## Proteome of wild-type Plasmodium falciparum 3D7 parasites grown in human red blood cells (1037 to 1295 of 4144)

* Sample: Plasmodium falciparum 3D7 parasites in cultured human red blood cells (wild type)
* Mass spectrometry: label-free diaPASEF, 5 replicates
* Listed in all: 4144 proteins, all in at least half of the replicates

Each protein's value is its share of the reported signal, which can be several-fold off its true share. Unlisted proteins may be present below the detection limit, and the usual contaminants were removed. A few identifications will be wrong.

1037. PF3D7_1438500 – Cleavage and polyadenylation specificity factor subunit 3, putative [Q8IL83]	210 ppm
1038. PF3D7_0524800 – Ubiquitin fusion degradation protein 1, putative [Q8I3L7]	210 ppm
1039. PF3D7_1110200 – Pre-mRNA-processing factor 6, putative [Q8IIR0]	210 ppm
1040. PF3D7_0318100 – Stomatin-like protein, putative [O77376]	210 ppm
1041. LSM8 – U6 snRNA-associated Sm-like protein LSm8 [C0H4Y9]	210 ppm
1042. PF3D7_0719000 – Uncharacterized protein [Q8IBR1]	210 ppm
1043. PF3D7_1361700 – Cytochrome c oxidase subunit 2, putative [A0A5K1K9B3]	210 ppm
1044. PF3D7_0904400 – Signal peptidase complex subunit 3, putative [Q8I3A5]	210 ppm
1045. PF3D7_0527600 – DNA polymerase delta subunit 3 [C0H4G4]	210 ppm
1046. PF3D7_0723800 – NE-rich protein [Q8IBL5]	210 ppm
1047. PF3D7_0601900 – Uncharacterized protein [C6KSL9]	210 ppm
1048. PF3D7_1331600 – Very-long-chain (3R)-3-hydroxyacyl-CoA dehydratase [C0H5F1]	210 ppm
1049. PF3D7_1120500 – tRNA nucleotidyltransferase, putative [Q8IIG2]	210 ppm
1050. PF3D7_1452200 – Aminomethyltransferase, putative [Q8IKV4]	210 ppm
1051. PF3D7_0529400.1 – Uncharacterized protein [A0A143ZXE1]	210 ppm
1052. PF3D7_0821400 – Uncharacterized protein [Q8IB48]	210 ppm
1053. PF3D7_0828900 – Uncharacterized protein [Q8IBC0]	210 ppm
1054. PF3D7_0525800 – Inner membrane complex protein 1g, putative [Q8I3K7]	210 ppm
1055. PF3D7_1136400 – Signal recognition particle subunit SRP72, putative [Q8II00]	210 ppm
1056. PF3D7_1223400 – P-type phospholipid transporter [Q8I5I3]	210 ppm
1057. PF3D7_1209400 – Probable cytosolic iron-sulfur protein assembly protein CIAO1 homolog [Q8I5V5]	210 ppm
1058. PF3D7_1417900 – ATP synthase-associated protein, putative [C6S3H7]	210 ppm
1059. PF3D7_0925500 – Thioredoxin-like protein 2 [C0H561]	210 ppm
1060. TCTP – Translationally-controlled tumor protein homolog [Q8I3Z5]	210 ppm
1061. PF3D7_0526900 – Transmembrane emp24 domain-containing protein, putative [A0A5K1K8K6]	210 ppm
1062. PTP7 – EMP1 trafficking protein-7 [O97336]	210 ppm
1063. PF3D7_0828800 – GPI-anchored micronemal antigen [Q8IBB9]	210 ppm
1064. PF3D7_0317800 – 26S proteasome non-ATPase regulatory subunit 9, putative [O77379]	200 ppm
1065. PF3D7_1464600 – Serine/threonine protein phosphatase UIS2, putative [Q8IKJ1]	200 ppm
1066. PF3D7_0822300 – Small nuclear ribonucleoprotein G [Q8IB57]	200 ppm
1067. PF3D7_1471200 – Inorganic anion exchanger, inorganic anion antiporter [Q8IKC7]	200 ppm
1068. PF3D7_1007200 – Rho GTPase-activating protein, putative [Q8IJX0]	200 ppm
1069. PF3D7_0616300 – Uncharacterized protein [C6KT04]	200 ppm
1070. PF3D7_1238600 – Sphingomyelin phosphodiesterase [Q8I537]	200 ppm
1071. PF3D7_0821600 – Polyribonucleotide 5'-hydroxyl-kinase Clp1, putative [Q8IB50]	200 ppm
1072. PF3D7_1239600 – 4-methyl-5-beta-hydroxyethylthiazole kinase [Q8I527]	200 ppm
1073. PF3D7_0422100 – Transmembrane emp24 domain-containing protein, putative [Q8IFP5]	200 ppm
1074. PF3D7_1401800 – Choline kinase [Q8IM71]	200 ppm
1075. PF3D7_1149400 – Uncharacterized protein [Q8IHM9]	200 ppm
1076. PF3D7_1037500 – Dynamin-like protein [Q8IJ32]	200 ppm
1077. PF3D7_1142100 – J domain-containing protein [Q8IHU4]	200 ppm
1078. PF3D7_1022500 – Citrate synthase [Q8I6U7]	200 ppm
1079. PF3D7_1106700 – DNA replication ATP-dependent helicase/nuclease DNA2, putative [Q8IIT6]	200 ppm
1080. PF3D7_1450100 – Signal recognition particle 54 kDa protein [Q8IKX4]	200 ppm
1081. TRX2 – Thioredoxin 2 [Q8IDP4]	200 ppm
1082. PF3D7_1467900 – Rab GTPase activator, putative [Q8IKF8]	200 ppm
1083. MAL8P1.31 – Anamorsin homolog [C0H4X5]	200 ppm
1084. PF3D7_1449000 – Gamete egress and sporozoite traversal protein, putative [Q8IKY4]	200 ppm
1085. PF3D7_0919700 – Pyridoxal phosphate homeostasis protein [Q8I2V6]	200 ppm
1086. PF3D7_1333800 – Voldacs domain-containing protein, putative [A0A5K1K8U1]	200 ppm
1087. PFA_0530c – Adenylate kinase isoenzyme 6 homolog [Q8I236]	200 ppm
1088. PF3D7_0509000 – Alpha-soluble NSF attachment protein, putative [Q8I0X0]	200 ppm
1089. PF3D7_1010100 – PI31 domain-containing protein, putative [Q8IJU4]	200 ppm
1090. PF3D7_1006600 – Phosducin-like protein 3, putative [Q8IJX5]	200 ppm
1091. PF3D7_1316500 – Pre-mRNA-processing factor 40, putative [A0A5K1K8A8]	200 ppm
1092. PF3D7_0309100 – Uncharacterized protein [Q9NLA8]	200 ppm
1093. PF3D7_1235300 – CCR4-NOT transcription complex subunit 4, putative [Q8I569]	200 ppm
1094. ISN1 – IMP-specific 5'-nucleotidase 1 [A0A144A134]	200 ppm
1095. PF3D7_1466400 – AP2 domain transcription factor AP2-EXP [Q8IKH2]	200 ppm
1096. PF3D7_1328500 – Alpha/beta-hydrolase, putative [A0A5K1K859]	200 ppm
1097. PF3D7_0907500 – Stripes inner membrane complex protein [Q8I376]	200 ppm
1098. PF3D7_0707700 – E3 ubiquitin-protein ligase, putative [Q8IC12]	200 ppm
1099. PF3D7_0313600 – Uncharacterized protein [O77337]	200 ppm
1100. PF3D7_1131600 – Kelch domain-containing protein, putative [Q8II48]	200 ppm
1101. PF3D7_0610200 – RNA-binding protein 25, putative [C6KSU9]	200 ppm
1102. PF3D7_1435400 – ER membrane protein complex subunit 4 [Q8ILB0]	200 ppm
1103. PKG – cGMP-dependent protein kinase [Q8I719]	200 ppm
1104. PF3D7_1327800 – Ribose-phosphate pyrophosphokinase, putative [Q8IE40]	200 ppm
1105. PF3D7_1340900 – Phosphate transporter [Q8IDS7]	190 ppm
1106. PF3D7_0524400 – Ribosome-interacting GTPase 1, putative [A0A5K1K870]	190 ppm
1107. PF3D7_0729000 – Signal recognition particle subunit SRP9 [C0H4Q0]	190 ppm
1108. PF3D7_0914200 – Phospholipid or glycerol acyltransferase, putative [Q8I310]	190 ppm
1109. PF3D7_1315400 – Zinc finger (CCCH type) protein, putative [A0A5K1K8E3]	190 ppm
1110. PF3D7_0530200 – Phosphoenolpyruvate/phosphate translocator [Q8I0U9]	190 ppm
1111. PF3D7_1460500 – Uncharacterized protein [Q8IKM7]	190 ppm
1112. PF3D7_1017300.1 – Golgi re-assembly stacking protein 1 [C6S3C8]	190 ppm
1113. PF3D7_1205700 – Targeted glyoxalase II [Q8I5Y8]	190 ppm
1114. PF3D7_0402400 – Uncharacterized protein [Q8I202]	190 ppm
1115. PF3D7_1455300 – Pv-fam-g protein [Q8IKS5]	190 ppm
1116. PF3D7_0629800 – Cullin-like protein, putative [C6KTD3]	190 ppm
1117. GAK – GTP:AMP phosphotransferase [Q8I1T1]	190 ppm
1118. PF3D7_1473500 – Uncharacterized protein [Q8IKA2]	190 ppm
1119. PF3D7_1369700 – U2 small nuclear ribonucleoprotein A', putative [C0H5L8]	190 ppm
1120. PF3D7_0928900 – Guanylate kinase [Q8I2M1]	190 ppm
1121. PF3D7_0505500 – DNA mismatch repair protein [Q8I447]	190 ppm
1122. PF3D7_0303200 – Phosphatidate phosphatase [O77317]	190 ppm
1123. PF3D7_1449100 – CLASP domain-containing protein, putative [Q8IKY3]	190 ppm
1124. PF3D7_1035300 – Glutamate-rich protein GLURP [Q8IJ56]	190 ppm
1125. PF3D7_1105600 – Translocon component PTEX88 [Q8IIU7]	190 ppm
1126. SERA6 – Serine-repeat antigen protein 6 [Q9TY96]	190 ppm
1127. PF3D7_1237900 – Uncharacterized protein [Q8I544]	190 ppm
1128. PF3D7_1351600 – Glycerol kinase [Q8IDI4]	190 ppm
1129. LytB – 4-hydroxy-3-methylbut-2-enyl diphosphate reductase, apicoplast [Q8I295]	190 ppm
1130. PF3D7_1440500 – Allantoicase [Q8IL65]	190 ppm
1131. PF3D7_0623500 – Superoxide dismutase [Fe] [C6KT71]	190 ppm
1132. PF3D7_1224000 – GTP cyclohydrolase 1 [Q8I5H7]	190 ppm
1133. PF3D7_0825400 – ATP synthase-associated protein, putative [C0H4X8]	190 ppm
1134. PF3D7_0708700 – Cg8 protein [Q8IC02]	190 ppm
1135. PF3D7_0110800 – Transcription initiation factor TFIIB, putative [Q8I237]	190 ppm
1136. PF3D7_0802000 – Glutamate dehydrogenase, putative [Q8IAM0]	190 ppm
1137. PF3D7_1002700 – Uncharacterized protein [Q8IK09]	190 ppm
1138. PF3D7_1135900 – 3-oxo-5-alpha-steroid 4-dehydrogenase, putative [Q8II05]	190 ppm
1139. PF3D7_1209200 – U6 snRNA-associated Sm-like protein LSm7, putative [Q8I5V6]	190 ppm
1140. PF3D7_1231300 – TOG domain-containing protein [Q8I5A7]	190 ppm
1141. PF3D7_0935000 – U2 small nuclear ribonucleoprotein B'', putative [Q8I2G9]	190 ppm
1142. PF3D7_1350500 – OTU domain-containing protein [A0A5K1K8S2]	190 ppm
1143. PF3D7_0215700 – DNA-directed RNA polymerase subunit beta [O96236]	190 ppm
1144. PF3D7_1358500 – Zinc finger protein, putative [Q8IDC0]	190 ppm
1145. PF3D7_0304200 – EH domain-containing protein [Q9NLB8]	190 ppm
1146. PF3D7_1345800 – Uncharacterized protein [A0A5K1K976]	190 ppm
1147. PF3D7_0715500 – ATP synthase subunit epsilon, mitochondrial, putative [Q8IBU5]	190 ppm
1148. PF3D7_1114200 – GTPase-activating protein, putative [Q8IIL9]	190 ppm
1149. PF3D7_0822500 – Dynein light chain 1 [Q8IB59]	190 ppm
1150. PF3D7_0402100 – PRESAN domain-containing protein [Q8I205]	190 ppm
1151. PF3D7_0105700 – Asparagine-rich antigen Pfa35-2 [Q8I284]	190 ppm
1152. PF3D7_1474500 – Splicing factor 3A subunit 1, putative [Q8IK93]	190 ppm
1153. PF3D7_1328300 – Uncharacterized protein [Q8IE43]	190 ppm
1154. PF3D7_1038400 – Gametocyte-specific protein [Q8I6U6]	190 ppm
1155. PF3D7_0708300 – Non-specific serine/threonine protein kinase [Q8IC06]	190 ppm
1156. PF3D7_0910900 – DNA primase large subunit [C0H531]	190 ppm
1157. PF3D7_1308900 – mRNA-decapping enzyme 2, putative [Q8IEM5]	190 ppm
1158. PF3D7_0830600 – PRESAN domain-containing protein [Q8IBD2]	190 ppm
1159. PF3D7_1323600 – Uncharacterized protein [Q8IE81]	190 ppm
1160. PF3D7_0810500 – Protein phosphatase PPM7, putative [Q8IAU0]	190 ppm
1161. PF3D7_0936300 – Ring-exported protein 3 [Q8I2F7]	190 ppm
1162. PF3D7_0821000 – Dynamin N-terminal domain-containing protein [Q8IB44]	190 ppm
1163. PF3D7_1028400 – Ribosome production factor 2 homolog [Q8IJC0]	190 ppm
1164. PF3D7_0515000 – Pre-mRNA-splicing factor CWC2, putative [Q8I3V8]	180 ppm
1165. PF3D7_1319800 – Uncharacterized protein [Q8IEB8]	180 ppm
1166. PF3D7_1417200 – NOT family protein, putative [Q8ILS4]	180 ppm
1167. PF3D7_0204100 – Sel1 repeat-containing protein, putative [Q9TY98]	180 ppm
1168. PF3D7_0707300 – Rhoptry-associated membrane antigen [C0H4M0]	180 ppm
1169. PF3D7_0104200 – StAR-related lipid transfer protein [Q8I298]	180 ppm
1170. PF3D7_1007700 – AP2 domain transcription factor AP2-I [Q8IJW6]	180 ppm
1171. PF3D7_1035700 – Duffy binding-like merozoite surface protein [Q8IJ52]	180 ppm
1172. PF3D7_0726900 – Mitochondrial import inner membrane translocase subunit TIM50 [Q8IBI8]	180 ppm
1173. PF3D7_0620500 – Cleavage stimulation factor 50 kDa subunit [C6KT45]	180 ppm
1174. PF3D7_0905000 – Thioredoxin-like protein [Q8I399]	180 ppm
1175. PF3D7_0906400 – Dynein intermediate light chain, putative [Q8I385]	180 ppm
1176. PF3D7_0323700 – U4/U6.U5 tri-snRNP-associated protein 1, putative [O97303]	180 ppm
1177. PF3D7_0917600 – Pre-mRNA-splicing factor ATP-dependent RNA helicase PRP43, putative [Q8I2X7]	180 ppm
1178. NCR1 – Niemann-Pick type C1-related protein [Q8I266]	180 ppm
1179. PF3D7_0723900 – RNA-binding protein, putative [Q8IBL4]	180 ppm
1180. PF3D7_0510100 – KHDC4/BBP-like KH-domain type I domain-containing protein [Q8I403]	180 ppm
1181. PF3D7_0919800 – TLD domain-containing protein [Q8I2V5]	180 ppm
1182. PF3D7_1469200 – Shewanella-like protein phosphatase 1, putative [Q8IKE5]	180 ppm
1183. PF3D7_0522600 – Inner membrane complex protein [Q8I3N7]	180 ppm
1184. CBP2 – CX3CL1-binding protein 2 [Q8IEJ0]	180 ppm
1185. PF3D7_1212800 – Succinate dehydrogenase [ubiquinone] iron-sulfur subunit, mitochondrial [Q8I5S5]	180 ppm
1186. PF3D7_0518700 – mRNA-binding protein PUF1 [Q8I3S3]	180 ppm
1187. PF3D7_1352800 – Vacuolar fusion protein MON1, putative [Q8IDH2]	180 ppm
1188. PF3D7_0409800 – Zinc finger protein, putative [Q9U0I8]	180 ppm
1189. PF3D7_0522800 – Pre-mRNA-splicing factor BUD31, putative [Q8I3N5]	180 ppm
1190. PF3D7_1314700 – Pinin/SDK/MemA domain-containing protein, putative [Q8IEG8]	180 ppm
1191. PF3D7_1305300 – Translational activator GCN1, putative [C0H5A0]	180 ppm
1192. PF3D7_1451900 – Ribosome biogenesis protein TSR1, putative [Q8IKV7]	180 ppm
1193. PF3D7_1134500 – GPI inositol-deacylase [Q8II19]	180 ppm
1194. PFC0245c – Protein DOP1 homolog PFC0245c [O97239]	180 ppm
1195. PF3D7_1246400 – Myosin A tail domain interacting protein [Q8I4W8]	180 ppm
1196. PF3D7_0316500 – Kinetochore protein NUF2, putative [O77390]	180 ppm
1197. PF3D7_0829100 – Coiled-coil domain-containing protein 124, putative [C0H4Y8]	180 ppm
1198. PFD0725c – ATPase ASNA1 homolog [Q8I1T8]	180 ppm
1199. PF3D7_1114900 – Uncharacterized protein [Q8IIL3]	180 ppm
1200. PF3D7_1303000 – ATP synthase-associated protein, putative [Q8IET5]	180 ppm
1201. PF3D7_1030100 – Pre-mRNA-splicing factor ATP-dependent RNA helicase PRP22, putative [Q8IJA4]	180 ppm
1202. PF3D7_0804800 – Peptidyl-prolyl cis-trans isomerase [Q8I6S4]	180 ppm
1203. PF3D7_1332400 – Nucleotidyltransferase, putative [A0A5K1K8X2]	180 ppm
1204. PF3D7_0810300 – Protein phosphatase PPM5, putative [C0H4T6]	180 ppm
1205. PF3D7_1463300 – DNA polymerase alpha subunit B [Q8IKK3]	180 ppm
1206. PF3D7_0823100 – RWD domain-containing protein, putative [C0H4X2]	180 ppm
1207. PF3D7_1250100 – Osmiophilic body protein G377 [Q8I4T3]	180 ppm
1208. PF3D7_0619500 – Acyl-CoA synthetase [C6KT35]	180 ppm
1209. PF3D7_1304400 – PUB domain-containing protein, putative [Q8IES1]	180 ppm
1210. PF3D7_1360000 – ATP synthase-associated protein, putative [A0A5K1K943]	180 ppm
1211. PF3D7_1452800 – Uncharacterized protein [Q8IKU8]	180 ppm
1212. PF3D7_1142400 – Coproporphyrinogen oxidase [Q8IHU1]	180 ppm
1213. PF3D7_0102500 – Erythrocyte binding antigen-181 [Q8I2B4]	180 ppm
1214. PF3D7_1024300 – ATP synthase-associated protein, putative [Q8IJG2]	180 ppm
1215. PF3D7_1311400 – AP-1 complex subunit mu-1 [Q8IEK4]	180 ppm
1216. PF3D7_1420200 – Myosin-specific chaperone UNC, putative [Q8ILP8]	180 ppm
1217. PF3D7_1353700 – Reactive oxygen species modulator 1, putative [Q8IDG4]	180 ppm
1218. PF3D7_1432700 – Protein-L-isoaspartate(D-aspartate) O-methyltransferase, putative [A0A144A3E6]	180 ppm
1219. PF3D7_0419500 – Uncharacterized protein [Q8I1P2]	180 ppm
1220. PF3D7_1226100 – Haloacid dehalogenase-like hydrolase, putative [Q8I5F6]	180 ppm
1221. PF3D7_1206700 – Eukaryotic translation initiation factor 5, putative [Q8I5X8]	170 ppm
1222. PF3D7_1130700 – Structural maintenance of chromosomes protein 1, putative [Q8II57]	170 ppm
1223. PF3D7_1129400 – rRNA (Cytosine-C(5))-methyltransferase, putative [Q8II69]	170 ppm
1224. PF3D7_1208600 – Mitochondrial import inner membrane translocase subunit TIM10, putative [Q8I5W2]	170 ppm
1225. PF3D7_1435000 – Cytochrome c oxidase assembly protein COX15, putative [Q8ILB4]	170 ppm
1226. PF3D7_0716300 – CCAAT-box DNA binding protein subunit B [Q8IBT7]	170 ppm
1227. PF3D7_0916400 – Uncharacterized protein [C0H539]	170 ppm
1228. APE1 – DNA-(apurinic or apyrimidinic site) endonuclease [O97240]	170 ppm
1229. PF3D7_0417300 – LETM1-like protein, putative [Q8I1R5]	170 ppm
1230. PF3D7_1405800 – Ribosome biogenesis protein BOP1 homolog [Q8IM36]	170 ppm
1231. PF3D7_1410200 – CTP synthase [Q8ILZ3]	170 ppm
1232. PF3D7_1301900 – Uncharacterized protein [Q8IEI7]	170 ppm
1233. PF14_0570 – NAD(P)H-hydrate epimerase [Q8IKN4]	170 ppm
1234. FEN1 – Flap endonuclease 1 [Q7K734]	170 ppm
1235. PF3D7_0815800 – Vacuolar protein sorting-associated protein 9, putative [Q8IAZ5]	170 ppm
1236. PF3D7_1425200 – Enoyl-CoA hydratase, putative [Q8ILL1]	170 ppm
1237. PF3D7_0606800 – VFT protein [C6KSR6]	170 ppm
1238. PF3D7_0415500 – Nuclear cap-binding protein subunit 2 [Q8I1T2]	170 ppm
1239. PF3D7_1406000 – RNA-binding protein 8A, putative [Q8IM34]	170 ppm
1240. PF3D7_1320000 – Golgi protein 1 [A0A5K1K8Q9]	170 ppm
1241. PF3D7_1309300 – U4/U6 small nuclear ribonucleoprotein PRP3, putative [Q8IEM1]	170 ppm
1242. PF3D7_1004500 – Uncharacterized protein [Q8IJZ2]	170 ppm
1243. PF3D7_0320000 – Protein phosphatase inhibitor 2 [C0H480]	170 ppm
1244. PF3D7_0308000 – DNA polymerase delta small subunit, putative [O77321]	170 ppm
1245. PF3D7_1368900 – Arabinogalactan protein [A0A5K1K9A4]	170 ppm
1246. PF3D7_0905100 – Nucleoporin NUP221, putative [Q8I398]	170 ppm
1247. PF3D7_1458100 – Protein PET117, putative [Q8IKQ0]	170 ppm
1248. LipL1 – Lipoate--protein ligase 1 [Q8IEG9]	170 ppm
1249. PF3D7_1210300 – Proteasome assembly chaperone 4 [Q8I5U6]	170 ppm
1250. PF3D7_1326000 – Uncharacterized protein [A0A5K1K9E9]	170 ppm
1251. PF3D7_1225700 – VAC14 domain-containing protein, putative [Q8I5G0]	170 ppm
1252. PF3D7_0934700 – UBX domain-containing protein, putative [Q8I2H1]	170 ppm
1253. PF3D7_0804900 – GTPase-activating protein, putative [Q8IAP4]	170 ppm
1254. PF3D7_0303400 – Palmitoyltransferase [O97224]	170 ppm
1255. PF3D7_0921900 – Uncharacterized protein [Q8I2T4]	170 ppm
1256. PF3D7_1422800 – Actin-related protein, putative [Q8ILM5]	170 ppm
1257. PF3D7_0715800 – Drug/metabolite transporter DMT1, putative [Q8IBU2]	170 ppm
1258. PF3D7_1037100 – Pyruvate kinase [Q8IJ37]	170 ppm
1259. PF3D7_1346000 – Dynactin subunit 2, putative [Q8IDN7]	170 ppm
1260. PFS38 – Merozoite surface protein P38 [Q8I423]	170 ppm
1261. PF3D7_1233600 – Asparagine and aspartate rich protein 1 [Q8I586]	170 ppm
1262. PF3D7_1405500 – COBW domain-containing protein 1, putative [Q8IM39]	170 ppm
1263. PF3D7_1346600 – DUF6827 domain-containing protein [A0A5K1K8Y5]	170 ppm
1264. PF3D7_1001700 – PRESAN domain-containing protein [Q8IK19]	170 ppm
1265. PF3D7_1430300 – Acid phosphatase, putative [Q8ILG1]	170 ppm
1266. PF3D7_1132000 – Ubiquitin-like protein, putative [Q8II45]	170 ppm
1267. PF3D7_0924700 – Splicing factor 3A subunit 3, putative [Q8I2R0]	170 ppm
1268. PF3D7_1478000 – PRESAN domain-containing protein [Q8IK55]	170 ppm
1269. RAB5b – Ras-related protein Rab-5B [Q76NM7]	170 ppm
1270. FP2A – Falcipain-2a [Q8I6U4]	170 ppm
1271. PF3D7_1133400 – Apical membrane antigen 1 [Q7KQK5]	170 ppm
1272. PF3D7_1146000 – Ribosome assembly protein 4, putative [Q8IHQ8]	160 ppm
1273. PF3D7_1112500 – RNA transcription, translation and transport factor protein, putative [Q8IIN8]	160 ppm
1274. PF3D7_1005100 – U3 small nucleolar RNA-associated protein 25, putative [Q8IJY7]	160 ppm
1275. PF3D7_0111000 – Kinesin-8, putative [Q8I235]	160 ppm
1276. PF3D7_0410900 – Uncharacterized protein [Q9U0H9]	160 ppm
1277. PF3D7_1407500 – Multifunctional methyltransferase subunit TRM112, putative [Q8IM19]	160 ppm
1278. PF11_0207 – Uncharacterized protein PF3D7_1120000 [Q8IIG7]	160 ppm
1279. PF3D7_1251200 – Coronin [Q8I4S2]	160 ppm
1280. PF3D7_1450700 – cwf21 domain-containing protein [Q8IKW9]	160 ppm
1281. PF3D7_1230800 – Pre-mRNA-splicing regulator, putative [Q8I5B2]	160 ppm
1282. PF3D7_1131100 – Serpentine receptor, putative [Q8II53]	160 ppm
1283. PF3D7_1014100 – Merozoite surface protein MSA180 [Q8IJQ4]	160 ppm
1284. PF3D7_0926400 – Monocarboxylate transporter, putative [C0H564]	160 ppm
1285. PF3D7_1466200 – Early gametocyte enriched phosphoprotein EGXP [Q8IKH4]	160 ppm
1286. PF3D7_0420600 – Uncharacterized protein [A0A146LZZ4]	160 ppm
1287. PF3D7_1326400 – Translation initiation factor eIF-2B subunit gamma, putative [A0A5K1K977]	160 ppm
1288. PF3D7_1010900 – PIH1 N-terminal domain-containing protein [Q8IJT6]	160 ppm
1289. PF3D7_1438600 – Uncharacterized protein [Q8IL82]	160 ppm
1290. PF3D7_0409600 – Replication protein A1, large subunit [Q9U0J0]	160 ppm
1291. PF3D7_1302000 – EMP1-trafficking protein [Q8IEI6]	160 ppm
1292. PF3D7_1344100 – TLD domain-containing protein, putative [C0H5G9]	160 ppm
1293. PF3D7_1147700 – ATP synthase subunit delta, mitochondrial, putative [Q8IHP4]	160 ppm
1294. PF3D7_1033600 – Pre-mRNA-splicing factor CEF1, putative [Q7KQL1]	160 ppm
1295. PF3D7_1002900 – Uncharacterized protein [Q8IK07]	160 ppm